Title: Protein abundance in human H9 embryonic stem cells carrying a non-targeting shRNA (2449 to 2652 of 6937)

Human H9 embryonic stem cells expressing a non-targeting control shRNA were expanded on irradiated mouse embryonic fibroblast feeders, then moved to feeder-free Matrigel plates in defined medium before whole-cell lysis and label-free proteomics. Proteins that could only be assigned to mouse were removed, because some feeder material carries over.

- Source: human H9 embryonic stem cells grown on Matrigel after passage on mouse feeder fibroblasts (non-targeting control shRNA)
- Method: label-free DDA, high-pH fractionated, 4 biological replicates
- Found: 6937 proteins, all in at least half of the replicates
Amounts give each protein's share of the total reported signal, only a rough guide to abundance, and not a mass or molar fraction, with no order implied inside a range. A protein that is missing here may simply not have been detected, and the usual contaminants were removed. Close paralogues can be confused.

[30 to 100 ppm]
- ABCD3
- ABHD10
- ABI2
- ACADSB
- ACSS2
- AGO1
- AGTPBP1
- AIDA
- AKAP8L
- ALG8
- ANXA11
- ANXA3
- AP1M1
- Ap3s1
- APLP2
- ARFGAP1
- ARG2
- ARHGAP12
- ARHGEF40
- ARMC1
- ARVCF
- ASAH1
- ASCC3
- ASMTL
- ATP6V1A
- ATP6V1D
- ATP6V1H
- BAIAP2
- BCKDHA
- CAMKV
- CARS2
- CASP3
- CCDC134
- CD81
- CDC42BPB
- CDC7
- CDK2
- CEP131
- CHD2
- CLPB
- CLUH
- CNOT10
- COL6A1
- COLGALT1
- COPS3
- COQ6
- COX7A2L
- CRYBG1
- Csnk2b
- CUL5
- CYRIB
- DAAM1
- DDX55
- DENND4C
- DERL1
- DHRS7
- DHRS7B
- DICER1
- DYNC1LI1
- EBP
- ECT2
- EHD4
- EMC8
- ENOPH1
- FAF1
- FAM83D
- FAM83F
- GET4
- GFPT2
- GINS3
- GLE1
- GMDS
- GMPPA
- GNA11
- GNL1
- GNPNAT1
- GNS
- GOLGA4
- GOPC
- GPATCH4
- H1-3
- HACD2
- HAX1
- HINT1
- HSPA2
- INTS6
- INTS9
- ITSN1
- IVNS1ABP
- KIF21A
- LARP4B
- LGMN
- LLGL2
- LMO7
- LRWD1
- MAP2K6
- METAP2
- METTL3
- MRPL18
- MRPL22
- MRPL23
- MRPL48
- MRPL49
- MRPL57
- MT-ND5
- MTCH1
- MYADM
- MYO1E
- MYO9B
- NCLN
- NDUFA11
- NDUFA4
- NDUFA5
- NDUFV1
- NECTIN1
- NELFCD
- NIF3L1
- NME2/NME2P1
- NOB1
- NRM
- NT5C
- NUBP2
- OGFR
- ORC3
- ORC5
- PDIA5
- PHACTR4
- PHF14
- PHF2
- PHLDB2
- PIR
- PLXNB2
- POLR2J/POLR2J3/POLR2J2
- PPFIA1
- Ppp1cb
- Ppp6c
- PPP6R3
- PRMT3
- PRPSAP1
- PSMG1
- PSMG2
- PTGR1
- PTMS
- PTPN2
- PWWP2A
- QSOX2
- Rab5b
- RAB9A
- RBM15
- RBM22
- RBM26
- RBM7
- RDX
- RNF213
- RPAP1
- RPP38
- SALL3
- SCAMP1
- SCAMP3
- SCML2
- SENP3
- SEPTIN10
- SH3BP4
- SHROOM3
- SKA3
- SLC12A2
- SLC27A3
- SLC27A4
- SLC4A1AP
- SLC5A6
- SMARCA5
- Smndc1
- SMPDL3B
- SNRNP70
- SORT1
- SPCS1
- SPIN1
- STAM
- STRN4
- TARBP2
- TASOR
- TFB1M
- TIMELESS
- TMEM70
- TOE1
- TRNT1
- TSG101
- TTC19
- TTC27
- TTI1
- TUBGCP2
- TWF1
- UBQLN1
- UROD
- USP28
- USP36
- VPS33B
- WDR74
- YBX1
- ZCCHC3
- ZFR
- ZNF219
- ZNF598
- ZSCAN10